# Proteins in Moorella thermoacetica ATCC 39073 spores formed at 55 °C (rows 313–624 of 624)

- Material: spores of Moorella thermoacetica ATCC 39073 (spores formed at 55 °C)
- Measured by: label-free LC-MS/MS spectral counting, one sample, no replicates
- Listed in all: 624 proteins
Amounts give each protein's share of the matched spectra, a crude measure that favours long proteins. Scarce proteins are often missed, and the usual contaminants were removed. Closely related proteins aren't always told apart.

rank	gene name	protein	abundance (%)
313	Maut_01255	DprA winged helix domain-containing protein	0.084
314	Maut_01432	DUF3786 domain-containing protein	0.084
315	gyrB	DNA gyrase subunit B	0.084
316	ribBA	Riboflavin biosynthesis protein RibBA	0.084
317	cbiL	Cobalt-precorrin-2 C(20)-methyltransferase	0.084
318	tyrS	Tyrosine--tRNA ligase	0.084
319	rbsB	D-ribose-binding periplasmic protein	0.084
320	mqnE_2	Aminodeoxyfutalosine synthase	0.084
321	lptB	Lipopolysaccharide export system ATP-binding protein LptB	0.084
322	pyrD	Dihydroorotate dehydrogenase	0.084
323	pucD	Putative xanthine dehydrogenase subunit D	0.084
324	nusA	Transcription termination/antitermination protein NusA	0.084
325	clpX	ATP-dependent Clp protease ATP-binding subunit ClpX	0.084
326	Maut_00791	HIT-like protein	0.084
327	Maut_02086	Uncharacterized protein	0.084
328	dfa1	Diflavin flavoprotein A 1	0.084
329	MOOR_26240	CRISPR-associated protein	0.084
330	tkt	Transketolase	0.072
331	thyX_2	FAD-dependent thymidylate synthase	0.072
332	rplD	Large ribosomal subunit protein uL4	0.072
333	thiH_1	2-iminoacetate synthase	0.072
334	padG_1	NADH-dependent phenylglyoxylate dehydrogenase subunit alpha	0.072
335	garA	Glycogen accumulation regulator GarA	0.072
336	MOOR_18800	UPF0210 protein MOOR_18800	0.072
337	comM	Competence protein ComM	0.072
338	ptrA	Protease 3	0.072
339	lcfB	Long-chain-fatty-acid--CoA ligase	0.072
340	prfA	Peptide chain release factor 1	0.072
341	carA	Carbamoyl phosphate synthase small chain	0.072
342	moeZ_1	Adenylyltransferase/sulfurtransferase MoeZ	0.072
343	Maut_01955	UPF0251 protein Maut_01955	0.072
344	MOOR_10480	Uncharacterized protein	0.072
345	Maut_01994	Probable transcriptional regulatory protein Maut_01994	0.072
346	rebM	Demethylrebeccamycin-D-glucose O-methyltransferase	0.072
347	glnA_2	Glutamine synthetase	0.072
348	sinR_2	HTH-type transcriptional regulator SinR	0.072
349	rpsE	Small ribosomal subunit protein uS5	0.072
350	dgt_2	Deoxyguanosinetriphosphate triphosphohydrolase-like protein	0.072
351	pfkA1_2	Pyrophosphate--fructose 6-phosphate 1-phosphotransferase	0.072
352	clpY	ATP-dependent protease ATPase subunit HslU	0.072
353	kdhA	6-hydroxypseudooxynicotine dehydrogenase complex subunit alpha	0.072
354	hfq	RNA-binding protein Hfq	0.072
355	thrC_2	Threonine synthase	0.072
356	cotSA	Spore coat protein SA	0.072
357	Maut_02100	DUF1657 domain-containing protein	0.072
358	Maut_00326	4Fe-4S ferredoxin-type domain-containing protein	0.072
359	purC	Phosphoribosylaminoimidazole-succinocarboxamide synthase	0.072
360	spoVT	Stage V sporulation protein T	0.072
361	dnaA_1	Chromosomal replication initiator protein DnaA	0.072
362	MOTE_09390	Phenylacetate-coenzyme A ligase	0.072
363	spoIIE	Stage II sporulation protein E	0.072
364	MOOR_24280	DUF1177 domain-containing protein	0.072
365	xseA	Exodeoxyribonuclease 7 large subunit	0.072
366	asrB_2	Anaerobic sulfite reductase subunit B	0.072
367	Maut_00366	Glucuronate isomerase	0.072
368	Maut_01442	Putative restriction endonuclease domain-containing protein	0.072
369	albA_2	Mycofactocin maturase MftC	0.072
370	ilvB_3	Acetolactate synthase	0.072
371	yisK	Ureidoglycolate lyase	0.072
372	cmk	Cytidylate kinase	0.072
373	Maut_02878	AAA+ ATPase domain-containing protein	0.072
374	bzaC	3-hydroxy-5-methyl-1-naphthoate 3-O-methyltransferase	0.072
375	fruA_2	PTS system fructose-specific EIIABC component	0.072
376	asd	Aspartate-semialdehyde dehydrogenase	0.072
377	Maut_01730	Putative heavy-metal chelation domain-containing protein	0.06
378	ktrA	Ktr system potassium uptake protein A	0.06
379	hpt	Hypoxanthine phosphoribosyltransferase	0.06
380	Maut_01787	Dodecin	0.06
381	trkA_3	Trk system potassium uptake protein TrkA	0.06
382	yqeY	Yqey-like protein	0.06
383	xpt	Xanthine phosphoribosyltransferase	0.06
384	rplN	Large ribosomal subunit protein uL14	0.06
385	lipA	Lipoyl synthase	0.06
386	rplF	Large ribosomal subunit protein uL6	0.06
387	cheY	Stage 0 sporulation protein A homolog	0.06
388	A0A1J5JHF1	Putative xanthine dehydrogenase subunit A	0.06
389	MOOR_26410	HEPN domain protein	0.06
390	gpmI	2,3-bisphosphoglycerate-independent phosphoglycerate mutase	0.06
391	rplP	Large ribosomal subunit protein uL16	0.06
392	mobB	Molybdopterin-guanine dinucleotide biosynthesis adapter protein	0.06
393	MOOR_00480	HepT-like domain-containing protein	0.06
394	groS_1	Co-chaperonin GroES	0.06
395	spoIIAB	Anti-sigma F factor	0.06
396	Maut_02008	Arylesterase	0.06
397	yggS	Pyridoxal phosphate homeostasis protein	0.06
398	Maut_00500	Uncharacterized protein	0.06
399	gatC	Aspartyl/glutamyl-tRNA(Asn/Gln) amidotransferase subunit C	0.06
400	tig	Trigger factor	0.06
401	dsvA_1	Sulfite reductase, dissimilatory-type subunit alpha	0.06
402	comB	Probable 2-phosphosulfolactate phosphatase	0.06
403	hisA	1-(5-phosphoribosyl)-5-[(5-phosphoribosylamino)methylideneamino] imidazole-4-carboxamide isomerase	0.06
404	MOTE_25190	Putative transposase, YhgA-like	0.06
405	fadF_1	Iron-sulfur-binding oxidoreductase FadF	0.06
406	rpsM	Small ribosomal subunit protein uS13	0.06
407	aroF_2	Chorismate synthase	0.06
408	MOOR_22900	PurM-like N-terminal domain-containing protein	0.06
409	rplB	Large ribosomal subunit protein uL2	0.06
410	hemAT	Heme-based aerotactic transducer HemAT	0.06
411	glpC_1	Glycolate oxidase iron-sulfur subunit	0.06
412	MOOR_00040	Uncharacterized protein	0.06
413	MOOR_07200	D-threonate kinase	0.06
414	ffh	Signal recognition particle protein	0.06
415	mqnC	Cyclic dehypoxanthine futalosine synthase	0.06
416	MOOR_20760	Farnesyl diphosphate synthase	0.06
417	argJ	Arginine biosynthesis bifunctional protein ArgJ	0.06
418	rplA	Large ribosomal subunit protein uL1	0.06
419	glgP	Glycogen phosphorylase	0.06
420	puuR_2	HTH-type transcriptional regulator PuuR	0.06
421	frr	Ribosome-recycling factor	0.06
422	ribH	6,7-dimethyl-8-ribityllumazine synthase	0.06
423	Maut_01103	Putative regulatory protein Maut_01103	0.06
424	rimO_1	Hopanoid C-2 methylase	0.06
425	Maut_00889	Uncharacterized protein	0.06
426	pstB3	Phosphate import ATP-binding protein PstB 3	0.06
427	ndhM_1	Nicotinate dehydrogenase medium molybdopterin subunit	0.06
428	glmS	Glutamine--fructose-6-phosphate aminotransferase [isomerizing]	0.06
429	nikO	Nickel import ATP-binding protein NikO	0.06
430	tupA	PBP superfamily domain protein	0.06
431	Maut_01471	Uncharacterized protein	0.06
432	hepT_2	Heptaprenyl diphosphate synthase component 2	0.06
433	ddlB	D-alanine--D-alanine ligase	0.06
434	nasD	Nitrite reductase	0.06
435	dmsD_1	Tat proofreading chaperone DmsD	0.06
436	pepQ_2	Xaa-Pro dipeptidase	0.06
437	tvaII	Neopullulanase 2	0.06
438	uvrA	UvrABC system protein A	0.06
439	adhB	Alcohol dehydrogenase 2	0.06
440	gtaB	UTP--glucose-1-phosphate uridylyltransferase	0.06
441	fabD	Malonyl CoA-acyl carrier protein transacylase	0.06
442	tldD	Metalloprotease TldD	0.06
443	nnr	Bifunctional NAD(P)H-hydrate repair enzyme	0.06
444	rpsF	Small ribosomal subunit protein bS6	0.06
445	pmbA	Metalloprotease PmbA	0.06
446	hpf	Ribosome hibernation promoting factor	0.06
447	miaB	tRNA-2-methylthio-N(6)-dimethylallyladenosine synthase	0.048
448	ssbA	Single-stranded DNA-binding protein	0.048
449	pabB_2	aminodeoxychorismate synthase	0.048
450	purL	Phosphoribosylformylglycinamidine synthase subunit PurL	0.048
451	murG	UDP-N-acetylglucosamine--N-acetylmuramyl-(pentapeptide) pyrophosphoryl-undecaprenol N-acetylglucosamine transferase	0.048
452	Maut_01468	Ribonuclease	0.048
453	pheT	Phenylalanine--tRNA ligase beta subunit	0.048
454	mdeA_1	Methionine gamma-lyase	0.048
455	aroB	3-dehydroquinate synthase	0.048
456	hndA_1	NADP-reducing hydrogenase subunit HndA	0.048
457	dapA_1	4-hydroxy-tetrahydrodipicolinate synthase	0.048
458	thiE	Thiamine-phosphate synthase	0.048
459	rnhA_1	Ribonuclease H	0.048
460	spoIIAA_2	Anti-sigma factor antagonist	0.048
461	clpQ	ATP-dependent protease subunit HslV	0.048
462	nasF	uroporphyrinogen-III C-methyltransferase	0.048
463	yfcE	Phosphoesterase	0.048
464	mgsA	Methylglyoxal synthase	0.048
465	rpsI	Small ribosomal subunit protein uS9	0.048
466	purP	Adenine permease AdeP	0.048
467	dmsB_6	Anaerobic dimethyl sulfoxide reductase chain B	0.048
468	MOOR_07310	Uncharacterized protein	0.048
469	lutR_1	HTH-type transcriptional regulator LutR	0.048
470	rpmE	Large ribosomal subunit protein bL31	0.048
471	yfkM	General stress protein 18	0.048
472	rplT	Large ribosomal subunit protein bL20	0.048
473	dxr	1-deoxy-D-xylulose 5-phosphate reductoisomerase	0.048
474	gldA	Glycerol dehydrogenase	0.048
475	Maut_00755	Radical SAM superfamily protein	0.048
476	purB	Adenylosuccinate lyase	0.048
477	nadE	Glutamine-dependent NAD(+) synthetase	0.048
478	asrC_2	Anaerobic sulfite reductase subunit C	0.048
479	purM	Phosphoribosylformylglycinamidine cyclo-ligase	0.048
480	MOOR_18050	Sporulation protein YhbH	0.048
481	mfd_1	Transcription-repair-coupling factor	0.048
482	gerM_1	Lipoprotein LpqB	0.048
483	Maut_02882	Uncharacterized protein	0.048
484	fbp	Fructose-1,6-bisphosphate aldolase/phosphatase	0.048
485	ruvB_2	Holliday junction branch migration complex subunit RuvB	0.048
486	csoR	Copper-sensing transcriptional repressor CsoR	0.048
487	pccB	Methylmalonyl-CoA carboxyltransferase 12S subunit	0.048
488	yloA	Rqc2 homolog RqcH	0.048
489	kbaY	D-tagatose-1,6-bisphosphate aldolase subunit KbaY	0.048
490	Maut_00819	Uncharacterized protein	0.048
491	hisK	Histidinol-phosphatase	0.048
492	MOOR_15340	Cobalamin biosynthesis protein CbiG	0.048
493	cbiH	Cobalt-factor III C(17)-methyltransferase	0.048
494	ymdB	O-acetyl-ADP-ribose deacetylase	0.048
495	fabHA	Beta-ketoacyl-[acyl-carrier-protein] synthase III	0.048
496	cstA	Carbon starvation protein A	0.048
497	sinR	HTH-type transcriptional regulator SinR	0.048
498	dmdB	3-isopropylmalate dehydratase small subunit	0.048
499	serA	D-3-phosphoglycerate dehydrogenase	0.048
500	glmU	Bifunctional protein GlmU	0.048
501	murF	UDP-N-acetylmuramoyl-tripeptide--D-alanyl-D-alanine ligase	0.048
502	MOTE_02200	Glycosyl hydrolase family 57	0.048
503	xdhA	Xanthine dehydrogenase molybdenum-binding subunit	0.048
504	mcpB_2	Methyl-accepting chemotaxis protein McpB	0.048
505	era	GTPase Era	0.048
506	pyrG	CTP synthase	0.048
507	atpH	ATP synthase subunit delta	0.048
508	femX	Lipid II:glycine glycyltransferase	0.048
509	rplK	Large ribosomal subunit protein uL11	0.048
510	tesE_1	2-hydroxyhexa-2,4-dienoate hydratase	0.036
511	ramA	(R)-stereoselective amidase	0.036
512	trzD	Cyanuric acid amidohydrolase	0.036
513	recN	DNA repair protein RecN	0.036
514	ftsA_2	Cell division protein FtsA	0.036
515	dinG	3'-5' exonuclease DinG	0.036
516	yrrB_2	Beta-barrel assembly-enhancing protease	0.036
517	Maut_01043	Methionine synthase	0.036
518	cheA_3	Chemotaxis protein CheA	0.036
519	cheW_2	Chemotaxis protein CheW	0.036
520	Maut_00349	2-oxoisovalerate dehydrogenase	0.036
521	mnmC_1	tRNA 5-methylaminomethyl-2-thiouridine biosynthesis bifunctional protein MnmC	0.036
522	srlR_1	Glucitol operon repressor	0.036
523	lutA_1	Glycolate oxidase iron-sulfur subunit	0.036
524	menJ	Menaquinone reductase	0.036
525	sigA	RNA polymerase sigma factor SigA	0.036
526	iclR_2	Glycerol operon regulatory protein	0.036
527	MOTE_01830	Trehalase	0.036
528	mazG	Nucleoside triphosphate pyrophosphohydrolase	0.036
529	pdxT	Pyridoxal 5'-phosphate synthase subunit PdxT	0.036
530	radA	DNA repair protein RadA	0.036
531	thiL	Thiamine-monophosphate kinase	0.036
532	cheR	protein-glutamate O-methyltransferase	0.036
533	abrB	Transition state regulatory protein AbrB	0.036
534	purF	Amidophosphoribosyltransferase	0.036
535	Maut_01422	DUF2229 domain-containing protein	0.036
536	cinA	Putative competence-damage inducible protein	0.036
537	MOOR_12280	MOSC domain protein	0.036
538	rplX	Large ribosomal subunit protein uL24	0.036
539	sigF_2	RNA polymerase sigma factor	0.036
540	ecfT_2	Energy-coupling factor transporter transmembrane protein EcfT	0.036
541	proC	Pyrroline-5-carboxylate reductase	0.036
542	Maut_01603	DUF1638 domain-containing protein	0.036
543	MOTE_02390	Spore coat protein	0.036
544	ywlF	Putative sugar phosphate isomerase YwlF	0.036
545	dan	D-aminoacylase	0.036
546	trkA_2	Trk system potassium uptake protein TrkA	0.036
547	khpA	RNA-binding protein KhpA	0.036
548	atzC	N-isopropylammelide isopropyl amidohydrolase	0.036
549	cheC	CheY-P phosphatase CheC	0.036
550	MOOR_07340	DUF1540 domain-containing protein	0.036
551	fruA_1	PTS system fructose-specific EIIBC component	0.036
552	trpS2	Tryptophan--tRNA ligase	0.036
553	atpC	ATP synthase epsilon chain	0.036
554	efp	Elongation factor P	0.036
555	dsvD	Dissimilatory sulfite reductase D (DsrD)	0.036
556	yvcJ	GlmZ(SRNA)-inactivating NTPase	0.036
557	cofC	2-phospho-L-lactate guanylyltransferase	0.036
558	ptsH	Phosphocarrier protein HPr	0.036
559	recR	Recombination protein RecR	0.036
560	MOTE_05190	Putative heavy-metal chelation domain-containing protein	0.036
561	thiC_3	Phosphomethylpyrimidine synthase	0.036
562	atsB	Anaerobic sulfatase-maturating enzyme	0.036
563	cdaR	Carbohydrate diacid regulator	0.036
564	Maut_01924	Thioredoxin-like fold domain-containing protein	0.036
565	sodA	Superoxide dismutase	0.036
566	psrA	Polysulfide reductase chain A	0.036
567	degS	Oxygen sensor histidine kinase NreB	0.036
568	spoVS_2	Stage V sporulation protein S	0.036
569	rpsJ	Small ribosomal subunit protein uS10	0.036
570	Maut_02815	Tautomerase enzyme	0.036
571	ilvH	Acetolactate synthase small subunit	0.036
572	ndhS_3	Nicotinate dehydrogenase small FeS subunit	0.036
573	Maut_00431	Ferredoxin-2	0.036
574	Maut_01942	Uncharacterized protein	0.036
575	Maut_01896	Nitrate reductase gamma subunit	0.036
576	Maut_01866	Nucleotidyltransferase domain protein	0.036
577	yabJ	2-iminobutanoate/2-iminopropanoate deaminase	0.036
578	Maut_01635	Hut operon positive regulatory protein	0.036
579	fldI_3	(R)-phenyllactate dehydratase activator	0.036
580	glnH	Glutamine-binding periplasmic protein	0.036
581	nrnA	Bifunctional oligoribonuclease and PAP phosphatase NrnA	0.036
582	porB_1	Pyruvate synthase subunit PorB	0.036
583	sipT	Signal peptidase I	0.036
584	pyrB	Aspartate carbamoyltransferase	0.036
585	larB	AIR carboxylase	0.036
586	rex_1	Redox-sensing transcriptional repressor Rex	0.036
587	Maut_00722	Uncharacterized protein	0.036
588	rph	Ribonuclease PH	0.036
589	dmsB_5	Anaerobic dimethyl sulfoxide reductase chain B	0.036
590	Maut_00351	ABC nitrate/sulfonate/bicarbonate family transporter, ATPase subunit	0.036
591	tauB_2	Taurine import ATP-binding protein TauB	0.036
592	Maut_00223	DUF917 family protein	0.036
593	dnaX	DNA-directed DNA polymerase	0.036
594	mnmC	Glutamate synthase (NADPH) small subunit	0.036
595	soj	Sporulation initiation inhibitor protein Soj	0.036
596	livF	High-affinity branched-chain amino acid transport ATP-binding protein LivF	0.036
597	khpB	RNA-binding protein KhpB	0.036
598	MOOR_25910	Carboxymuconolactone decarboxylase family protein	0.036
599	phnT	Putative 2-aminoethylphosphonate import ATP-binding protein PhnT	0.036
600	hup	DNA-binding protein HU	0.036
601	MOTE_12810	Long-chain acyl-[acyl-carrier-protein] reductase	0.036
602	MOTE_15540	Haloacid dehalogenase-like hydrolase	0.036
603	uvrB	UvrABC system protein B	0.036
604	sspC2	Small, acid-soluble spore protein C2	0.036
605	khtT	K(+)/H(+) antiporter subunit KhtT	0.036
606	fabF	3-oxoacyl-[acyl-carrier-protein] synthase 2	0.036
607	tal	Probable transaldolase	0.036
608	MOOR_07150	Uncharacterized protein	0.036
609	MOOR_07530	FIST N domain protein	0.036
610	rnjA	Ribonuclease J	0.036
611	srlR_3	Glucitol operon repressor	0.036
612	mgs	Alpha-monoglucosyldiacylglycerol synthase	0.036
613	aspA	aspartate ammonia-lyase	0.036
614	trxB	Thioredoxin reductase	0.036
615	pyrC	Dihydroorotase	0.036
616	MOOR_16020	Uncharacterized protein	0.036
617	sucD_2	Succinyl-CoA ligase	0.036
618	MOOR_25960	Ferredoxin-1	0.036
619	mtnK	S-methyl-5-thioribose kinase	0.036
620	dapE	Succinyl-diaminopimelate desuccinylase	0.036
621	MOOR_16030	Uncharacterized protein	0.036
622	gltA_2	Citrate synthase	0.036
623	MOOR_21540	GTP cyclohydrolase 1 type 2 homolog	0.036
624	selD	Selenide, water dikinase	0.036